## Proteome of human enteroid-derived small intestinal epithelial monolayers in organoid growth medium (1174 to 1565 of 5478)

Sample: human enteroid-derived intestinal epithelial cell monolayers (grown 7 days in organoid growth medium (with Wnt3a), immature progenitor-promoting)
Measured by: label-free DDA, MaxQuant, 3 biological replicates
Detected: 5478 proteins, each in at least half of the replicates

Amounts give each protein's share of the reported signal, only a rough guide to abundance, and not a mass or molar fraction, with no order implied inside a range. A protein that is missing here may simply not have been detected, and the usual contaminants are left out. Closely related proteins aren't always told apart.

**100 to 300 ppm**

| gene | name |
| --- | --- |
| ATAD3A | ATPase family AAA domain-containing protein 3A |
| CARMIL1 | F-actin-uncapping protein LRRC16A |
| DCXR | L-xylulose reductase |
| EFL1 | Elongation factor-like GTPase 1 |
| KYAT3 | Kynurenine--oxoglutarate transaminase 3 |
| PRXL2A | Peroxiredoxin-like 2A |
| SARG | Specifically androgen-regulated gene protein |
| SOD2 | Superoxide dismutase [Mn], mitochondrial |
| TNKS1BP1 | 182 kDa tankyrase-1-binding protein |

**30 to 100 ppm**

| gene | protein name |
| --- | --- |
| AARS2 | Alanine--tRNA ligase, mitochondrial |
| ABI1 | Abl interactor 1 |
| ACAD9 | Complex I assembly factor ACAD9, mitochondrial |
| ACADM | Medium-chain specific acyl-CoA dehydrogenase, mitochondrial |
| ACBD3 | Golgi resident protein GCP60 |
| ACIN1 | Apoptotic chromatin condensation inducer in the nucleus |
| ACOT7 | Cytosolic acyl coenzyme A thioester hydrolase |
| ACP1 | Low molecular weight phosphotyrosine protein phosphatase |
| ACSF2 | Medium-chain acyl-CoA ligase ACSF2, mitochondrial |
| ACTR1B | Beta-centractin |
| ADAM9 | Disintegrin and metalloproteinase domain-containing protein 9 |
| ADSL | Adenylosuccinate lyase |
| AGK | Acylglycerol kinase, mitochondrial |
| AGL | Glycogen debranching enzyme |
| AGPAT2 | 1-acyl-sn-glycerol-3-phosphate acyltransferase beta |
| AHCYL2 | Adenosylhomocysteinase 3 |
| AKR1B1 | Aldo-keto reductase family 1 member B1 |
| ALAD | Delta-aminolevulinic acid dehydratase |
| ALDH16A1 | Aldehyde dehydrogenase family 16 member A1 |
| ANKFY1 | Rabankyrin-5 |
| AOC1 | Diamine oxidase [copper-containing] |
| API5 | Apoptosis inhibitor 5 |
| APPL1 | DCC-interacting protein 13-alpha |
| ARF5 | ADP-ribosylation factor 5 |
| ARHGEF16 | Rho guanine nucleotide exchange factor 16 |
| ARHGEF2 | Rho guanine nucleotide exchange factor 2 |
| ARRB1 | Beta-arrestin-1 |
| ASAH1 | Acid ceramidase |
| ATP2B4 | Plasma membrane calcium-transporting ATPase 4 |
| ATP5F1D | ATP synthase F(1) complex subunit delta, mitochondrial |
| ATP6V1C1 | V-type proton ATPase subunit C 1 |
| ATP6V1E1 | V-type proton ATPase subunit E 1 |
| ATP6V1H | V-type proton ATPase subunit H |
| ATXN10 | Ataxin-10 |
| BAG6 | Large proline-rich protein BAG6 |
| BCKDHB | 2-oxoisovalerate dehydrogenase subunit beta, mitochondrial |
| BDH1 | D-beta-hydroxybutyrate dehydrogenase, mitochondrial |
| BLVRA | Biliverdin reductase A |
| BROX | BRO1 domain-containing protein BROX |
| CASP3 | Caspase-3 |
| CD59 | CD59 glycoprotein |
| CDC37 | Hsp90 co-chaperone Cdc37 |
| CHCHD3 | MICOS complex subunit MIC19 |
| CIAPIN1 | Anamorsin |
| CIB1 | Calcium and integrin-binding protein 1 |
| CKAP5 | Cytoskeleton-associated protein 5 |
| CLINT1 | Clathrin interactor 1 |
| CLMN | Calmin |
| CNOT1 | CCR4-NOT transcription complex subunit 1 |
| CNPY2 | Protein canopy homolog 2 |
| COASY | Bifunctional coenzyme A synthase |
| COG1 | Conserved oligomeric Golgi complex subunit 1 |
| COL18A1 | Collagen alpha-1(XVIII) chain |
| COPS2 | COP9 signalosome complex subunit 2 |
| CORO2A | Coronin-2A |
| CPOX | Oxygen-dependent coproporphyrinogen-III oxidase, mitochondrial |
| CPPED1 | Serine/threonine-protein phosphatase CPPED1 |
| CPSF6 | Cleavage and polyadenylation specificity factor subunit 6 |
| CPVL | Probable serine carboxypeptidase CPVL |
| CRYBG2 | Beta/gamma crystallin domain-containing protein 2 |
| CSDE1 | Cold shock domain-containing protein E1 |
| CSNK2A1/CSNK2A3 | Casein kinase II subunit alpha |
| CSRP1 | Cysteine and glycine-rich protein 1 |
| CTSA | Lysosomal protective protein |
| CTSZ | Cathepsin Z |
| CUL3 | Cullin-3 |
| CUL4A | Cullin-4A |
| CUL5 | Cullin-5 |
| CUTA | Protein CutA |
| CXADR | Coxsackievirus and adenovirus receptor |
| CYB5A | Cytochrome b5 |
| CYRIB | CYFIP-related Rac1 interactor B |
| DAP3 | Small ribosomal subunit protein mS29 |
| DAZAP1 | DAZ-associated protein 1 |
| DBI | Acyl-CoA-binding protein |
| DBNL | Drebrin-like protein |
| DDRGK1 | DDRGK domain-containing protein 1 |
| DDT/DDTL | D-dopachrome decarboxylase |
| DDX21 | Nucleolar RNA helicase 2 |
| DECR1 | 2,4-dienoyl-CoA reductase [(3E)-enoyl-CoA-producing], mitochondrial |
| DEK | Protein DEK |
| DENND4C | DENN domain-containing protein 4C |
| DHRS7 | Dehydrogenase/reductase SDR family member 7 |
| DLG1 | Disks large homolog 1 |
| DOCK5 | Dedicator of cytokinesis protein 5 |
| DOCK7 | Dedicator of cytokinesis protein 7 |
| DOP1B | Protein DOP1B |
| DPM1 | Dolichol-phosphate mannosyltransferase subunit 1 |
| DPP7 | Dipeptidyl peptidase 2 |
| DRG1 | Developmentally-regulated GTP-binding protein 1 |
| DST | Dystonin |
| DYNC1LI1 | Cytoplasmic dynein 1 light intermediate chain 1 |
| EBP | 3-beta-hydroxysteroid-Delta(8),Delta(7)-isomerase |
| ECI1 | Enoyl-CoA delta isomerase 1, mitochondrial |
| ECM1 | Extracellular matrix protein 1 |
| EDC4 | Enhancer of mRNA-decapping protein 4 |
| EEA1 | Early endosome antigen 1 |
| EHD4 | EH domain-containing protein 4 |
| EIF2AK2 | Interferon-induced, double-stranded RNA-activated protein kinase |
| EIF3H | Eukaryotic translation initiation factor 3 subunit H |
| EIF3I | Eukaryotic translation initiation factor 3 subunit I |
| EIF3L | Eukaryotic translation initiation factor 3 subunit L |
| EIF4E | Eukaryotic translation initiation factor 4E |
| EIF5B | Eukaryotic translation initiation factor 5B |
| ELAVL1 | ELAV-like protein 1 |
| ELOB | Elongin-B |
| EML2 | Echinoderm microtubule-associated protein-like 2 |
| ENDOD1 | Endonuclease domain-containing 1 protein |
| ENOPH1 | Enolase-phosphatase E1 |
| EPB41L1 | Band 4.1-like protein 1 |
| EPS15L1 | Epidermal growth factor receptor substrate 15-like 1 |
| ERAP1 | Endoplasmic reticulum aminopeptidase 1 |
| ERBIN | Erbin |
| ERGIC1 | Endoplasmic reticulum-Golgi intermediate compartment protein 1 |
| ERLIN2 | Erlin-2 |
| ESRP1 | Epithelial splicing regulatory protein 1 |
| ESYT2 | Extended synaptotagmin-2 |
| EXOC1 | Exocyst complex component 1 |
| EXOC4 | Exocyst complex component 4 |
| FADD | FAS-associated death domain protein |
| FAM120A | Constitutive coactivator of PPAR-gamma-like protein 1 |
| FAM162A | Protein FAM162A |
| FAM3C | Protein FAM3C |
| FAM98B | Protein FAM98B |
| FCSK | L-fucose kinase |
| FEN1 | Flap endonuclease 1 |
| FERMT1 | Fermitin family homolog 1 |
| FHL2 | Four and a half LIM domains protein 2 |
| FIS1 | Mitochondrial fission 1 protein |
| FKBP8 | Peptidyl-prolyl cis-trans isomerase FKBP8 |
| GAA | Lysosomal alpha-glucosidase |
| GAK | Cyclin-G-associated kinase |
| GALM | Galactose mutarotase |
| GALNT2 | Polypeptide N-acetylgalactosaminyltransferase 2 |
| GALNT3 | Polypeptide N-acetylgalactosaminyltransferase 3 |
| GBA2 | Non-lysosomal glucosylceramidase |
| GBF1 | Golgi-specific brefeldin A-resistance guanine nucleotide exchange factor 1 |
| GDF15 | Growth/differentiation factor 15 |
| GFM1 | Elongation factor G, mitochondrial |
| GGCT | Gamma-glutamylcyclotransferase |
| GMFB | Glia maturation factor beta |
| GMPPA | Mannose-1-phosphate guanylyltransferase regulatory subunit alpha |
| GMPPB | Mannose-1-phosphate guanylyltransferase catalytic subunit beta |
| GNS | N-acetylglucosamine-6-sulfatase |
| GOLPH3 | Golgi phosphoprotein 3 |
| GORASP2 | Golgi reassembly-stacking protein 2 |
| GRB2 | Growth factor receptor-bound protein 2 |
| GSDMA | Gasdermin-A |
| GSTT1 | Glutathione S-transferase theta-1 |
| GUSB | Beta-glucuronidase |
| H3BN98 | 40S ribosomal protein S15a |
| HDHD2 | Haloacid dehalogenase-like hydrolase domain-containing protein 2 |
| HEATR1 | HEAT repeat-containing protein 1 |
| HGD | Homogentisate 1,2-dioxygenase |
| HGS | Hepatocyte growth factor-regulated tyrosine kinase substrate |
| HINT2 | Adenosine 5'-monophosphoramidase HINT2 |
| HIP1R | Huntingtin-interacting protein 1-related protein |
| HMGA1 | High mobility group protein HMG-I/HMG-Y |
| HMGB2 | High mobility group protein B2 |
| HMOX2 | Heme oxygenase 2 |
| HNRNPUL1 | Heterogeneous nuclear ribonucleoprotein U-like protein 1 |
| HPCAL1/HPCA | Hippocalcin-like protein 1 |
| HSBP1 | Heat shock factor-binding protein 1 |
| IAH1 | Isoamyl acetate-hydrolyzing esterase 1 homolog |
| IGF2R | Cation-independent mannose-6-phosphate receptor |
| INPP1 | Inositol polyphosphate 1-phosphatase |
| INPP4B | Inositol polyphosphate 4-phosphatase type II |
| IPO4 | Importin-4 |
| ITGA3 | Integrin alpha-3 |
| KCMF1 | E3 ubiquitin-protein ligase KCMF1 |
| KHSRP | Far upstream element-binding protein 2 |
| KIAA2013 | Uncharacterized protein KIAA2013 |
| KLC1 | Kinesin light chain 1 |
| KPNA3 | Importin subunit alpha-4 |
| KPNA6 | Importin subunit alpha-7 |
| KRAS | GTPase KRas |
| L2HGDH | L-2-hydroxyglutarate dehydrogenase, mitochondrial |
| LAD1 | Ladinin-1 |
| LAMA5 | Laminin subunit alpha-5 |
| LAMC2 | Laminin subunit gamma-2 |
| LAMP2 | Lysosome-associated membrane glycoprotein 2 |
| LAMTOR3 | Ragulator complex protein LAMTOR3 |
| LARP1 | La-related protein 1 |
| LCP1 | Plastin-2 |
| LGALS1 | Galectin-1 |
| LHPP | Phospholysine phosphohistidine inorganic pyrophosphate phosphatase |
| LRRC47 | Leucine-rich repeat-containing protein 47 |
| LSM7 | U6 snRNA-associated Sm-like protein LSm7 |
| LSM8 | U6 snRNA-associated Sm-like protein LSm8 |
| MACC1 | Metastasis-associated in colon cancer protein 1 |
| MAGOH | Protein mago nashi homolog |
| MAN2A1 | Alpha-mannosidase 2 |
| MAP2K1 | Dual specificity mitogen-activated protein kinase kinase 1 |
| MAPK14 | Mitogen-activated protein kinase 14 |
| MAT2A | S-adenosylmethionine synthase isoform type-2 |
| MAVS | Mitochondrial antiviral-signaling protein |
| MCM4 | DNA replication licensing factor MCM4 |
| MEAK7 | MTOR-associated protein MEAK7 |
| MFSD10 | Major facilitator superfamily domain-containing protein 10 |
| MMUT | Methylmalonyl-CoA mutase, mitochondrial |
| MPV17 | Mitochondrial inner membrane protein Mpv17 |
| MRPS22 | Small ribosomal subunit protein mS22 |
| MRPS31 | Small ribosomal subunit protein mS31 |
| MSMO1 | Methylsterol monooxygenase 1 |
| MTDH | Protein LYRIC |
| MYBBP1A | Myb-binding protein 1A |
| MYO15B | Unconventional myosin-XVB |
| MYO1B | Unconventional myosin-Ib |
| NAXE | NAD(P)H-hydrate epimerase |
| NDUFA13 | NADH dehydrogenase [ubiquinone] 1 alpha subcomplex subunit 13 |
| NDUFS8 | NADH dehydrogenase [ubiquinone] iron-sulfur protein 8, mitochondrial |
| NDUFV2 | NADH dehydrogenase [ubiquinone] flavoprotein 2, mitochondrial |
| NME1 | Nucleoside diphosphate kinase A |
| NUBP2 | Cytosolic Fe-S cluster assembly factor NUBP2 |
| NUDT21 | Cleavage and polyadenylation specificity factor subunit 5 |
| NUP155 | Nuclear pore complex protein Nup155 |
| NUP160 | Nuclear pore complex protein Nup160 |
| NUP210 | Nuclear pore membrane glycoprotein 210 |
| NUP62 | Nuclear pore glycoprotein p62 |
| NUP93 | Nuclear pore complex protein Nup93 |
| OGA | Protein O-GlcNAcase |
| OXCT1 | Succinyl-CoA:3-ketoacid coenzyme A transferase 1, mitochondrial |
| PAFAH1B1 | Platelet-activating factor acetylhydrolase IB subunit beta |
| PAFAH1B3 | Platelet-activating factor acetylhydrolase IB subunit alpha1 |
| PAIP1 | Polyadenylate-binding protein-interacting protein 1 |
| PCDH1 | Protocadherin-1 |
| PCMT1 | Protein-L-isoaspartate(D-aspartate) O-methyltransferase |
| PCYT2 | Ethanolamine-phosphate cytidylyltransferase |
| PDLIM5 | PDZ and LIM domain protein 5 |
| PDS5B | Sister chromatid cohesion protein PDS5 homolog B |
| PFAS | Phosphoribosylformylglycinamidine synthase |
| PFKFB2 | 6-phosphofructo-2-kinase/fructose-2,6-bisphosphatase 2 |
| PGM3 | Phosphoacetylglucosamine mutase |
| PGRMC2 | Membrane-associated progesterone receptor component 2 |
| PIGS | GPI-anchor transamidase component PIGS |
| PLCD3 | 1-phosphatidylinositol 4,5-bisphosphate phosphodiesterase delta-3 |
| PLOD3 | Multifunctional procollagen lysine hydroxylase and glycosyltransferase LH3 |
| PMPCB | Mitochondrial-processing peptidase subunit beta |
| PMVK | Phosphomevalonate kinase |
| PPP1R12A | Protein phosphatase 1 regulatory subunit 12A |
| PPP3CA | Protein phosphatase 3 catalytic subunit alpha |
| PREB | Guanine nucleotide-exchange factor SEC12 |
| PRKAG1 | 5'-AMP-activated protein kinase subunit gamma-1 |
| PRPF40A | Pre-mRNA-processing factor 40 homolog A |
| PRPSAP2 | Phosphoribosyl pyrophosphate synthase-associated protein 2 |
| PRXL2B | Prostamide/prostaglandin F synthase |
| PSMB5 | Proteasome subunit beta type-5 |
| PSMD4 | 26S proteasome non-ATPase regulatory subunit 4 |
| PSME3 | Proteasome activator complex subunit 3 |
| PSMF1 | Proteasome inhibitor PI31 subunit |
| PSPC1 | Paraspeckle component 1 |
| PTCD3 | Small ribosomal subunit protein mS39 |
| PTGES2 | Prostaglandin E synthase 2 |
| PTPN11 | Tyrosine-protein phosphatase non-receptor type 11 |
| PUF60 | Poly(U)-binding-splicing factor PUF60 |
| PXN | Paxillin |
| QNG1 | Queuosine 5'-phosphate N-glycosylase/hydrolase |
| RAB18 | Ras-related protein Rab-18 |
| RAB1A | Ras-related protein Rab-1A |
| RAB21 | Ras-related protein Rab-21 |
| RAB5B | Ras-related protein Rab-5B |
| RAB5C | Ras-related protein Rab-5C |
| RAB6A | Ras-related protein Rab-6A |
| RANBP2 | E3 SUMO-protein ligase RanBP2 |
| RAP1GDS1 | Rap1 GTPase-GDP dissociation stimulator 1 |
| RAP2B | Ras-related protein Rap-2b |
| RAVER1 | Ribonucleoprotein PTB-binding 1 |
| RBM25 | RNA-binding protein 25 |
| RBM39 | RNA-binding protein 39 |
| RBM4/RBM4B | RNA-binding protein 4 |
| RCC1 | Regulator of chromosome condensation |
| RELCH | RAB11-binding protein RELCH |
| RO60 | RNA-binding protein RO60 |
| ROCK2 | Rho-associated protein kinase 2 |
| RPA1 | Replication protein A 70 kDa DNA-binding subunit |
| RPL18A | Large ribosomal subunit protein eL20 |
| RPL30 | Large ribosomal subunit protein eL30 |
| RPL31 | Large ribosomal subunit protein eL31 |
| RPL32 | Large ribosomal subunit protein eL32 |
| RPL36 | Large ribosomal subunit protein eL36 |
| RPS20 | Small ribosomal subunit protein uS10 |
| RSL1D1 | Ribosomal L1 domain-containing protein 1 |
| RSU1 | Ras suppressor protein 1 |
| RTCA | RNA 3'-terminal phosphate cyclase |
| S100A4 | Protein S100-A4 |
| S100P | Protein S100-P |
| SAMM50 | Sorting and assembly machinery component 50 homolog |
| SDHB | Succinate dehydrogenase [ubiquinone] iron-sulfur subunit, mitochondrial |
| SEC13 | Protein SEC13 homolog |
| SEC14L2 | SEC14-like protein 2 |
| SEC23IP | SEC23-interacting protein |
| SEC24B | Protein transport protein Sec24B |
| SEC63 | Translocation protein SEC63 homolog |
| SEL1L | Protein sel-1 homolog 1 |
| SELENOO | Protein adenylyltransferase SelO, mitochondrial |
| SEPTIN10 | Septin-10 |
| SF1 | Splicing factor 1 |
| SF3B2 | Splicing factor 3B subunit 2 |
| SF3B4 | Splicing factor 3B subunit 4 |
| SFXN3 | Sideroflexin-3 |
| SH3BP1 | SH3 domain-binding protein 1 |
| SH3GLB1 | Endophilin-B1 |
| SH3KBP1 | SH3 domain-containing kinase-binding protein 1 |
| SKIC2 | Superkiller complex protein 2 |
| SKIC3 | Superkiller complex protein 3 |
| SLC67A1 | Solute carrier family 67 member A1 |
| SMC3 | Structural maintenance of chromosomes protein 3 |
| SMIM22 | Small integral membrane protein 22 |
| SNAP23 | Synaptosomal-associated protein 23 |
| SNRNP70 | U1 small nuclear ribonucleoprotein 70 kDa |
| SNRPD2 | Small nuclear ribonucleoprotein Sm D2 |
| SNU13 | NHP2-like protein 1 |
| SNX1 | Sorting nexin-1 |
| SNX12 | Sorting nexin-12 |
| SNX18 | Sorting nexin-18 |
| SNX2 | Sorting nexin-2 |
| SORD | Sorbitol dehydrogenase |
| SORL1 | Sortilin-related receptor |
| SPAG9 | C-Jun-amino-terminal kinase-interacting protein 4 |
| SPATS2L | SPATS2-like protein |
| SPG11 | Spatacsin |
| SQLE | Squalene monooxygenase |
| SRC | Proto-oncogene tyrosine-protein kinase Src |
| SRP54 | Signal recognition particle subunit SRP54 |
| SRPRA | Signal recognition particle receptor subunit alpha |
| SRSF10 | Serine/arginine-rich splicing factor 10 |
| SRSF2 | Serine/arginine-rich splicing factor 2 |
| SRSF3 | Serine/arginine-rich splicing factor 3 |
| STAG2 | Cohesin subunit SA-2 |
| STAT1 | Signal transducer and activator of transcription 1-alpha/beta |
| STAT3 | Signal transducer and activator of transcription 3 |
| SUCLG1 | Succinate--CoA ligase [ADP/GDP-forming] subunit alpha, mitochondrial |
| SULT2B1 | Sulfotransferase 2B1 |
| SYAP1 | Synapse-associated protein 1 |
| TACO1 | Translational activator of cytochrome c oxidase 1 |
| TBCE | Tubulin-specific chaperone E |
| TBXAS1 | Thromboxane-A synthase |
| TCIRG1 | V-type proton ATPase 116 kDa subunit a 3 |
| TES | Testin |
| THEM6 | Protein THEM6 |
| TIGAR | Fructose-2,6-bisphosphatase TIGAR |
| TIMM44 | Mitochondrial import inner membrane translocase subunit TIM44 |
| TMED4 | Transmembrane emp24 domain-containing protein 4 |
| TNFAIP2 | Tumor necrosis factor alpha-induced protein 2 |
| TNPO2 | Transportin-2 |
| TNPO3 | Transportin-3 |
| TOM1 | Target of Myb1 membrane trafficking protein |
| TOMM20 | Mitochondrial import receptor subunit TOM20 homolog |
| TOP1 | DNA topoisomerase 1 |
| TOR1AIP2 | Torsin-1A-interacting protein 2 |
| TPD52 | Tumor protein D52 |
| TPMT | Thiopurine S-methyltransferase |
| TPP1 | Tripeptidyl-peptidase 1 |
| TPP2 | Tripeptidyl-peptidase 2 |
| TPPP | Tubulin polymerization-promoting protein |
| TRIM16 | Tripartite motif-containing protein 16 |
| TRIM24 | Transcription intermediary factor 1-alpha |
| TRIM4 | E3 ubiquitin-protein ligase TRIM4 |
| TSTD1 | Thiosulfate:glutathione sulfurtransferase |
| TUBB2A | Tubulin beta-2A chain |
| TUBB6 | Tubulin beta-6 chain |
| TUBG1/TUBG2 | Tubulin gamma-1 chain |
| TXNDC12 | Thioredoxin domain-containing protein 12 |
| TXNL1 | Thioredoxin-like protein 1 |
| U2AF1 | Splicing factor U2AF 35 kDa subunit |
| UBA3 | NEDD8-activating enzyme E1 catalytic subunit |
| UBE2V1 | Ubiquitin-conjugating enzyme E2 variant 1 |
| UBXN1 | UBX domain-containing protein 1 |
| UMPS | Uridine 5'-monophosphate synthase |
| USP47 | Ubiquitin carboxyl-terminal hydrolase 47 |
| UTRN | Utrophin |
| VAMP3 | Vesicle-associated membrane protein 3 |
| VAPB | Vesicle-associated membrane protein-associated protein B/C |
| VPS13C | Intermembrane lipid transfer protein VPS13C |
| VPS26A | Vacuolar protein sorting-associated protein 26A |
| VPS28 | Vacuolar protein sorting-associated protein 28 homolog |
| VWA5A | von Willebrand factor A domain-containing protein 5A |
| WARS1 | Tryptophan--tRNA ligase, cytoplasmic |
| WASHC4 | WASH complex subunit 4 |
| WASHC5 | WASH complex subunit 5 |
| XPC | DNA repair protein complementing XP-C cells |
| XPO7 | Exportin-7 |
| YBX1 | Y-box-binding protein 1 |